## PP_5008, Polyhydroxyalkanoate granule-associated protein GA1 in Pseudomonas putida

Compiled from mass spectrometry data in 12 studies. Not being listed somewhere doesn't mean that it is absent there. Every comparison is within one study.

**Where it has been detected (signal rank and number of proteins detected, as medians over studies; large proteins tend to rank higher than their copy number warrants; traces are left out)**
- cultured cells; no. 720 of 2100 (11 studies, middle half 140 to 1100)

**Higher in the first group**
- Pseudomonas putida KT2440 wild-type strain cultures | acetate vs glucose as carbon source | 5x (n=3)
- cells of engineered Pseudomonas putida KT2440 strains | evolved strain LSM1 vs parental strain JE3692, both in high sugar mixture medium | 5x (n=4)
- cells of engineered Pseudomonas putida KT2440 strains | high sugar mixture vs glucose minimal medium, evolved strain LSM1 | 2.8x (n=4)
- Pseudomonas putida KT2440 engineered strain 2595 | 48 h vs 8 h in deepwell plates | 1.6x (n=3)
- Pseudomonas putida KT2440 engineered strain 2595 | 48 h vs 8 h in tubes | 1.5x (n=3)
- Pseudomonas putida KT2440 CRISPRi strains engineered for isoprenol production | CRISPRi PP_0368+PP_0812+PP_0815+PP_2136 vs control strain | quantified only in 0368+0812+0815+2136 (n=3)
- Pseudomonas putida KT2440 CRISPRi strains engineered for isoprenol production | CRISPRi PP_0812+PP_0815+PP_2136 vs control strain | quantified only in 0812+0815+2136 (n=3)
- Pseudomonas putida KT2440 CRISPRi strains engineered for isoprenol production | CRISPRi PP_0812+PP_2136 vs control strain | quantified only in 0812+2136 (n=3)

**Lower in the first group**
- engineered Pseudomonas putida KT2440 strain grown in M9 minimal medium | L-malate added to D-alanine vs D-alanine alone | quantified only in alanine (n=3)
- Pseudomonas putida KT2440 cells | 0.5 uM PQQ vs DMSO, start-phase culture | 1.6x (n=4)